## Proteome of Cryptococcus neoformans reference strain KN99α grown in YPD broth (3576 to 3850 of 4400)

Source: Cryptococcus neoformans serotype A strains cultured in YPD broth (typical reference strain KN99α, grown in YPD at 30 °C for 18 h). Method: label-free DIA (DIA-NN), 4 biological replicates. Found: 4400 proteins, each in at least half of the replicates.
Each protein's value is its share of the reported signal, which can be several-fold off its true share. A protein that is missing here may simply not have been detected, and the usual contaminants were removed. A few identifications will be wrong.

• CNAG_00240 – ARID domain-containing protein  8.7 ppm
• CNAG_02494 – Pheromone-processing carboxypeptidase KEX1  8.7 ppm, detected in 3 of 4
• CNAG_00045 – Uncharacterized protein  8.7 ppm, detected in 3 of 4
• CNAG_00752 – Transducin family protein  8.7 ppm, detected in 3 of 4
• CNAG_05677 – Phospholipase  8.7 ppm
• CNAG_05748 – NuA3 HAT complex component NTO1  8.7 ppm, detected in 3 of 4
• CNAG_00008 – Cell cycle arrest in response to pheromone-related protein  8.7 ppm
• CNAG_01501 – glutathione-specific gamma-glutamylcyclotransferase  8.6 ppm
• CNAG_02383 – Trimethylguanosine synthase  8.6 ppm
• CNAG_03811 – AGC/YANK protein kinase  8.6 ppm
• CNAG_04157 – Kinetochore protein Mis12/MTW1  8.6 ppm
• CNAG_02185 – Nuclear protein  8.6 ppm
• CNAG_04202 – Cytosolic Fe-S cluster assembly factor NAR1  8.5 ppm
• CNAG_06192 – Uncharacterized protein  8.5 ppm
• CNAG_03402 – Mediator of RNA polymerase II transcription subunit 1  8.5 ppm
• CNAG_04149 – Nuclear pore complex protein  8.5 ppm
• CNAG_01038 – Pentatricopeptide repeat domain-containing protein  8.5 ppm
• CNAG_05733 – Cytoplasmic protein  8.5 ppm
• CNAG_02931 – Mediator of RNA polymerase II transcription subunit 4  8.5 ppm
• CNAG_00310 – Origin recognition complex subunit 5  8.5 ppm
• CNAG_05074 – PLD phosphodiesterase domain-containing protein  8.5 ppm
• CNAG_05643 – DNA polymerase delta subunit 4  8.5 ppm
• CNAG_01580 – Sterol regulatory element-binding protein cleavage-activating protein  8.5 ppm
• CNAG_05102 – DNA repair protein Rad5  8.4 ppm
• CNAG_00161 – Auxin-induced protein  8.4 ppm
• CNAG_05395 – CNH domain-containing protein  8.4 ppm
• CNAG_03543 – RING-type domain-containing protein  8.4 ppm
• CNAG_02684 – Uncharacterized protein  8.4 ppm
• CNAG_06888 – Cytoplasmic protein  8.4 ppm
• CNAG_05591 – Uncharacterized protein  8.4 ppm
• CNAG_01101 – Centrosomin N-terminal motif 1 domain-containing protein  8.4 ppm
• CNAG_05178 – Solute carrier family 25 (Peroxisomal adenine nucleotide transporter), member 17  8.4 ppm
• CNAG_02850 – Glucan endo-1,3-alpha-glucosidase agn1  8.4 ppm
• CNAG_00248 – Vacuolar protein-sorting-associated protein 36  8.4 ppm
• CNAG_06358 – Glutamyl-tRNA(Gln) amidotransferase subunit F, mitochondrial  8.4 ppm, detected in 3 of 4
• CNAG_04963 – Asl1-like glycosyl hydrolase catalytic domain-containing protein  8.4 ppm, detected in 2 of 4
• CNAG_02435 – White collar 2 protein  8.4 ppm
• CNAG_04104 – Mucin-desulfating sulfatase  8.4 ppm
• CNAG_02281 – Uncharacterized protein  8.3 ppm
• CNAG_01026 – Gamma-glutamyltransferase  8.3 ppm
• CNAG_03243 – 2-nitropropane dioxygenase  8.3 ppm
• CNAG_03649 – Uncharacterized protein  8.3 ppm, detected in 3 of 4
• CNAG_01132 – Nucleolar protein 6  8.3 ppm
• CNAG_00506 – Uncharacterized protein  8.3 ppm
• CNAG_01530 – Suppressor protein SPT23  8.3 ppm, detected in 3 of 4
• CNAG_03362 – Uncharacterized protein  8.3 ppm, detected in 3 of 4
• CNAG_00762 – 2-(3-amino-3-carboxypropyl)histidine synthase subunit 1  8.3 ppm
• CNAG_06278 – Two-component system sensor protein  8.3 ppm
• CNAG_07374 – DNA-directed RNA polymerase III subunit RPC5  8.3 ppm
• CNAG_07706 – Fungal-type protein kinase domain-containing protein  8.2 ppm, detected in 3 of 4
• CNAG_03324 – Suppressor of action mutation 2-like protein  8.2 ppm, detected in 3 of 4
• CNAG_02738 – 2-dehydropantoate 2-reductase  8.2 ppm, detected in 3 of 4
• CNAG_04504 – Uncharacterized protein  8.2 ppm
• CNAG_06603 – Di-and tripeptidase  8.2 ppm
• CNAG_00714 – Phosducin thioredoxin-like domain-containing protein  8.2 ppm
• CNAG_00455 – ubiquitinyl hydrolase 1  8.2 ppm
• CNAG_02032 – Nuclear export factor  8.2 ppm
• CNAG_01983 – cAMP-independent regulatory protein  8.2 ppm
• CNAG_03242 – Solute carrier family 25 (Peroxisomal adenine nucleotide transporter), member 17  8.2 ppm, detected in 3 of 4
• CNAG_07645 – Ubiquitin-like protein ATG12  8.2 ppm, detected in 3 of 4
• CNAG_03945 – Uncharacterized protein  8.2 ppm
• CNAG_06368 – Matrin-type domain-containing protein  8.2 ppm
• CNAG_04595 – Uncharacterized protein  8.2 ppm, detected in 3 of 4
• CNAG_00469 – Endoplasmic reticulum protein  8.1 ppm
• CNAG_05187 – Gfd2/YDR514C-like C-terminal domain-containing protein  8.1 ppm, detected in 3 of 4
• CNAG_04377 – Vacuolar protein  8.1 ppm
• CNAG_01694 – Uncharacterized protein  8.1 ppm
• CNAG_05795 – Mitogen-activated protein kinase organizer 1  8.1 ppm
• CNAG_06174 – non-specific serine/threonine protein kinase  8.1 ppm
• CNAG_05222 – Transcriptional regulator Nrg1  8.1 ppm
• CNAG_00056 – Uncharacterized protein  8.1 ppm
• CNAG_02806 – Solute carrier family 30 (Zinc transporter), member 1  8.1 ppm
• CNAG_06200 – PAS domain-containing protein  8.1 ppm
• CNAG_06473 – VHS domain-containing protein  8 ppm
• CNAG_03676 – D-lactate dehydrogenase  8 ppm
• CNAG_04700 – Pentatricopeptide repeat protein  8 ppm
• CNAG_04654 – UNC-50 family protein  8 ppm
• CNAG_00675 – Carnitine/acyl carnitine carrier  8 ppm
• CNAG_05242 – Mediator of RNA polymerase II transcription subunit 14  8 ppm
• CNAG_02388 – Uncharacterized protein  7.9 ppm
• CNAG_01663 – Dynactin subunit 4  7.9 ppm
• CNAG_02772 – Phosphoglycerate mutase  7.9 ppm
• CNAG_00415 – CMGC/CDK protein kinase  7.9 ppm, detected in 3 of 4
• CNAG_00893 – FAS1 domain-containing protein  7.9 ppm
• CNAG_02188 – Uncharacterized protein  7.9 ppm
• CNAG_05860 – O-acyltransferase  7.9 ppm
• CNAG_01876 – TBC1 domain family member 5  7.9 ppm
• CNAG_03914 – Zn(2)-C6 fungal-type domain-containing protein  7.9 ppm
• CNAG_00851 – Uncharacterized protein  7.9 ppm, detected in 3 of 4
• CNAG_00659 – General transcription and DNA repair factor IIH subunit TFB5  7.9 ppm
• CNAG_02324 – Uncharacterized protein  7.9 ppm, detected in 3 of 4
• CNAG_03555 – Acylglycerone-phosphate reductase  7.8 ppm
• CNAG_06223 – E3 SUMO-protein ligase PIAS1  7.8 ppm
• CNAG_03843 – non-specific serine/threonine protein kinase  7.8 ppm
• ALG13 – UDP-N-acetylglucosamine transferase subunit ALG13  7.8 ppm, detected in 3 of 4
• CNAG_00971 – Vacuolar fusion protein MON1  7.8 ppm, detected in 3 of 4
• CNAG_02163 – Uncharacterized protein  7.8 ppm, detected in 3 of 4
• CNAG_03639 – F-box domain-containing protein  7.8 ppm, detected in 3 of 4
• CNAG_04936 – Condensin complex subunit 2  7.8 ppm
• CNAG_04769 – Asteroid domain-containing protein  7.7 ppm
• CNAG_04120 – RNA polymerase II subunit A C-terminal domain phosphatase  7.7 ppm
• CNAG_05393 – ATPase  7.7 ppm
• CNAG_06797 – Lysine-specific demethylase 3  7.7 ppm
• CNAG_02791 – Cytochrome c oxidase assembly protein COX20, mitochondrial  7.7 ppm
• CNAG_01304 – Polynucleotide 5'-hydroxyl-kinase GRC3  7.7 ppm
• CNAG_06492 – GPN-loop GTPase 2  7.6 ppm
• CNAG_03446 – Mitochondrial carrier protein  7.6 ppm, detected in 3 of 4
• CNAG_03011 – Glycerate-and formate-dehydrogenase  7.6 ppm
• CNAG_01975 – Helicase  7.6 ppm, detected in 3 of 4
• CNAG_02356 – Phosphatidylinositol glycan, class F  7.6 ppm
• GET1 – Protein GET1  7.6 ppm
• CNAG_03148 – Structural maintenance of chromosomes protein  7.6 ppm
• CNAG_07430 – Transcription factor binding protein  7.5 ppm
• CNAG_03922 – NmrA-like domain-containing protein  7.5 ppm, detected in 3 of 4
• CNAG_03348 – MYND-type domain-containing protein  7.5 ppm, detected in 3 of 4
• CNAG_04826 – Homocysteine S-methyltransferase  7.5 ppm, detected in 3 of 4
• CNAG_07991 – Mitochondrial zinc maintenance protein 1, mitochondrial  7.5 ppm
• CNAG_06512 – Pirin  7.5 ppm
• CNAG_06709 – Uncharacterized protein  7.5 ppm, detected in 3 of 4
• CNAG_02592 – Thioredoxin reductase GliT  7.5 ppm
• CNAG_07555 – Uncharacterized protein  7.5 ppm
• CNAG_06143 – Alkylated DNA repair protein AlkB  7.5 ppm
• CNAG_03422 – Calcineurin temperature suppressor Cts1  7.5 ppm
• MDM12 – Mitochondrial distribution and morphology protein 12  7.4 ppm
• CNAG_05230 – Sentrin/sumo-specific protease  7.4 ppm
• GLG1 – Glycogenin  7.4 ppm, detected in 3 of 4
• CNAG_06452 – Integral membrane protein  7.4 ppm
• ND5 – NADH-ubiquinone oxidoreductase chain 5  7.4 ppm, detected in 3 of 4
• CNAG_01015 – Cytoplasmic protein  7.4 ppm
• CNAG_05609 – DNA helicase  7.4 ppm
• CNAG_05256 – catalase  7.4 ppm
• CNAG_02860 – Endo-1,3(4)-beta-glucanase  7.4 ppm, detected in 2 of 4
• CNAG_05913 – Alpha-glucosidase  7.4 ppm
• CNAG_07506 – Transcriptional repressor NF-X1  7.4 ppm
• CNAG_00456 – Adhesin domain-containing protein  7.4 ppm
• CNAG_05724 – Uncharacterized protein  7.4 ppm
• CNAG_01675 – Fructose-bisphosphate aldolase  7.3 ppm
• CNAG_02480 – Cell cycle checkpoint control protein RAD9A  7.3 ppm
• CNAG_06384 – DNA repair protein RAD50  7.3 ppm
• CNAG_02357 – STE/STE7/MKK protein kinase  7.3 ppm
• CNAG_04479 – Uncharacterized protein  7.3 ppm
• CNAG_06090 – Uncharacterized protein  7.3 ppm, detected in 3 of 4
• CNAG_00660 – Histone deacetylase HOS3  7.3 ppm
• CNAG_03786 – Lysophospholipase  7.3 ppm
• CNAG_06448 – Cystathionine gamma-lyase  7.3 ppm, detected in 3 of 4
• CNAG_07498 – Uncharacterized protein  7.2 ppm
• CNAG_00090 – DUF676 domain-containing protein  7.2 ppm, detected in 3 of 4
• CNAG_02069 – Ricin B lectin domain-containing protein  7.2 ppm, detected in 3 of 4
• CNAG_05702 – Thioredoxin-like fold domain-containing protein  7.2 ppm
• CNAG_00098 – Palmitoyl-protein thioesterase 1  7.2 ppm, detected in 3 of 4
• CNAG_01652 – Peptide-N4-(N-acetyl-beta-glucosaminyl)asparagine amidase  7.2 ppm
• CNAG_04263 – GATA-type domain-containing protein  7.2 ppm
• CNAG_00371 – Methylglutaconyl-CoA hydratase  7.2 ppm
• CNAG_01950 – Uncharacterized protein  7.2 ppm, detected in 3 of 4
• CNAG_01203 – protein-tyrosine-phosphatase  7.1 ppm
• CNAG_03075 – DNA polymerase delta subunit 3  7.1 ppm
• CNAG_02676 – Syntaxin  7.1 ppm
• CNAG_03768 – Zn(2)-C6 fungal-type domain-containing protein  7.1 ppm
• CNAG_06499 – Phosphatidic acid phosphatase type 2/haloperoxidase domain-containing protein  7.1 ppm
• CNAG_00645 – 2,5-diamino-6-ribosylamino-4(3H)-pyrimidinone 5'-phosphate reductase  7.1 ppm, detected in 3 of 4
• CNAG_05034 – Ubiquitin-conjugating enzyme family protein  7.1 ppm
• CNAG_01579 – Vacuolar membrane-associated protein IML1  7.1 ppm
• GWT1 – GPI-anchored wall transfer protein 1  7.1 ppm
• CNAG_04353 – C2H2-type domain-containing protein  7.1 ppm, detected in 3 of 4
• CNAG_07608 – EVE domain-containing protein  7 ppm
• CNAG_00523 – Coiled-coil domain-containing protein  7 ppm
• CNAG_04403 – CCCH zinc finger protein  7 ppm
• CNAG_04842 – Uncharacterized protein  7 ppm
• CNAG_05567 – Serine-threonine protein phosphatase  7 ppm
• CNAG_03827 – Rgp1-domain-containing protein  7 ppm
• CNAG_03170 – Deacetylase sirtuin-type domain-containing protein  7 ppm
• CNAG_01659 – TPR domain-containing protein  7 ppm
• CNAG_00555 – Wax synthase domain-containing protein  7 ppm
• CNAG_00344 – Wings apart-like protein C-terminal domain-containing protein  7 ppm
• CNAG_05078 – tRNA '-O-ribosylphosphate transferase  7 ppm, detected in 3 of 4
• CNAG_01697 – Uncharacterized protein  7 ppm
• CNAG_06688 – Mitofusin  7 ppm
• CNAG_07437 – 3-keto sterol reductase  6.9 ppm, detected in 3 of 4
• CNAG_04790 – C2H2-type domain-containing protein  6.9 ppm
• CNAG_01294 – Inositol-pentakisphosphate 2-kinase  6.9 ppm
• CNAG_00592 – Dolichol-phosphate mannosyltransferase  6.9 ppm
• CNAG_01013 – Chromatin binding protein  6.9 ppm, detected in 2 of 4
• CLR4 – Histone-lysine N-methyltransferase, H3 lysine-9 specific  6.9 ppm, detected in 3 of 4
• CNAG_05772 – Mediator of RNA polymerase II transcription subunit 16  6.9 ppm
• CNAG_04415 – Oxidoreductase  6.9 ppm, detected in 3 of 4
• CNAG_03135 – DUF803-domain-containing protein  6.8 ppm
• CNAG_01249 – Mediator of RNA polymerase II transcription subunit 25  6.8 ppm
• CNAG_03837 – protein-L-isoaspartate(D-aspartate) O-methyltransferase  6.8 ppm
• CNAG_02907 – tRNA (guanine(9)-N1)-methyltransferase  6.8 ppm
• CNAG_07681 – MAGE domain-containing protein  6.8 ppm
• CNAG_05006 – Uncharacterized protein  6.8 ppm
• CNAG_05757 – Uncharacterized protein  6.8 ppm, detected in 3 of 4
• CNAG_05352 – Acetyl-CoA transporter  6.7 ppm, detected in 3 of 4
• CNAG_00606 – Transcription initiation factor TFIID subunit 7  6.7 ppm
• CNAG_03595 – DUF221-domain-containing protein  6.7 ppm
• CNAG_07162 – Origin recognition complex subunit 2  6.7 ppm, detected in 3 of 4
• CNAG_01683 – Monosaccharide transporter  6.7 ppm
• CNAG_06004 – General transcription and DNA repair factor IIH subunit TFB4  6.7 ppm, detected in 3 of 4
• CNAG_02766 – Uncharacterized protein  6.7 ppm
• CNAG_00748 – Uncharacterized protein  6.7 ppm, detected in 2 of 4
• CNAG_04318 – Telomere length regulation protein  6.7 ppm
• CNAG_00423 – Kinetochore protein Spc24  6.6 ppm, detected in 3 of 4
• CNAG_05603 – Bud22 domain-containing protein  6.6 ppm
• CNAG_02186 – Myosin regulatory light chain  6.6 ppm
• CNAG_06118 – Uncharacterized protein  6.6 ppm
• CNAG_04380 – Peptidase  6.6 ppm
• CNAG_01521 – Metallo-beta-lactamase  6.6 ppm
• CNAG_04745 – mRNA export factor GLE1  6.5 ppm
• CNAG_01911 – Uncharacterized protein  6.5 ppm
• CNAG_05439 – CAMK/CAMK1/CAMK1-CMK protein kinase  6.5 ppm
• CNAG_04242 – Rieske domain-containing protein  6.5 ppm
• CNAG_03284 – rRNA biogenesis protein RRP36  6.5 ppm
• CNAG_04433 – CMGC/DYRK/DYRK2 protein kinase  6.5 ppm
• CNAG_02409 – Protein YOP1  6.5 ppm
• CNAG_00612 – DNA 3'-5' helicase  6.5 ppm
• CNAG_02419 – TRAPP trafficking subunit Trs65-domain-containing protein  6.4 ppm
• CNAG_02940 – Calcium/proton exchanger  6.4 ppm
• CNAG_07403 – Peroxisomal ATPase PEX1  6.4 ppm
• CNAG_01918 – Cytoskeletal regulatory protein binding protein  6.4 ppm
• CNAG_07315 – Integrin alpha N-terminal domain-containing protein  6.4 ppm
• CNAG_05731 – Glyoxal oxidase  6.4 ppm, detected in 3 of 4
• CNAG_02194 – non-specific serine/threonine protein kinase  6.4 ppm, detected in 3 of 4
• CNAG_00231 – Uncharacterized protein  6.4 ppm
• CNAG_02228 – Peroxin-14  6.4 ppm
• CNAG_00394 – Diphthamide biosynthesis protein 3  6.4 ppm, detected in 2 of 4
• CNAG_05841 – Uncharacterized protein  6.4 ppm
• PFA4 – Palmitoyltransferase PFA4  6.3 ppm
• CNAG_04519 – D-serine dehydratase  6.3 ppm, detected in 3 of 4
• CNAG_00320 – Anaphase-promoting complex subunit 3  6.3 ppm
• CNAG_01865 – 1-aminocyclopropane-1-carboxylate synthase  6.3 ppm
• CNAG_07982 – Uncharacterized protein  6.3 ppm
• CNAG_03329 – Chromatin modification-related protein  6.3 ppm
• CNAG_01318 – Sodium/hydrogen exchanger  6.3 ppm
• CNAG_04761 – Ras family protein  6.3 ppm
• CNAG_01875 – WD-repeat protein  6.2 ppm, detected in 3 of 4
• CNAG_03856 – Asl1-like glycosyl hydrolase catalytic domain-containing protein  6.2 ppm
• CNAG_00272 – Sacsin  6.2 ppm
• CNAG_06126 – Pin2-interacting protein X1  6.2 ppm, detected in 3 of 4
• CNAG_04832 – RalA-binding protein 1  6.2 ppm
• CNAG_06643 – Ribonuclease III  6.2 ppm
• CNAG_07328 – CNH domain-containing protein  6.2 ppm
• CNAG_05096 – Histone deacetylase 1/2  6.2 ppm
• CNAG_05271 – Transcription initiation factor TFIIE subunit beta  6.2 ppm, detected in 3 of 4
• CNAG_02162 – U3 small nucleolar RNA-associated protein 24  6.2 ppm
• CNAG_02941 – PARP-type domain-containing protein  6.2 ppm
• CNAG_00594 – Lipid particle protein  6.1 ppm
• CNAG_03978 – Ubiquitin-like domain-containing protein  6.1 ppm
• CNAG_02215 – Transcriptional activator  6.1 ppm, detected in 3 of 4
• CNAG_07482 – SCF-associated factor 1  6.1 ppm
• CNAG_05407 – F-box domain-containing protein  6.1 ppm, detected in 3 of 4
• CNAG_01365 – Uncharacterized protein  6.1 ppm, detected in 3 of 4
• CNAG_01283 – Glycosyl transferase CAP10 domain-containing protein  6.1 ppm
• MED11 – Mediator of RNA polymerase II transcription subunit 11  6 ppm, detected in 3 of 4
• CNAG_00355 – Multiple myeloma tumor-associated protein 2-like N-terminal domain-containing protein  6 ppm
• CNAG_05627 – ATP-dependent RNA helicase  6 ppm
• CNAG_06621 – biotin synthase  6 ppm, detected in 3 of 4
• CNAG_02562 – Medium-chain specific acyl-CoA dehydrogenase, mitochondrial  6 ppm
• CNAG_05905 – B-related factor 1  6 ppm, detected in 3 of 4
• CNAG_05005 – non-specific serine/threonine protein kinase  6 ppm
• CNAG_07513 – Uncharacterized protein  6 ppm
• CNAG_02800 – Arrestin C-terminal-like domain-containing protein  6 ppm, detected in 2 of 4
• CNAG_06515 – Lactam utilization protein lamB  6 ppm
• CNAG_06149 – Uncharacterized protein  6 ppm
• TAH18 – NADPH-dependent diflavin oxidoreductase 1  6 ppm
• CNAG_04863 – ESCRT-II complex subunit VPS25  6 ppm, detected in 3 of 4
• CNAG_05810 – HIT-type domain-containing protein  6 ppm
• CNAG_01094 – Pre-mRNA-splicing factor CWC25  6 ppm
• CNAG_04889 – BSP-domain-containing protein  6 ppm, detected in 3 of 4
• CNAG_00030 – D-3-phosphoglycerate dehydrogenase  6 ppm
• CNAG_01233 – SH3 domain-containing protein  5.9 ppm
• CNAG_05300 – Mitochondrial carrier protein  5.9 ppm
• CNAG_04860 – 3-O-alpha-D-mannopyranosyl-alpha-D-mannopyranose xylosylphosphotransferase  5.9 ppm
• CNAG_06154 – Cytoplasmic protein  5.9 ppm
• CNAG_01221 – Alkyl transferase  5.9 ppm
• CNAG_06006 – SUZ domain-containing protein  5.9 ppm, detected in 3 of 4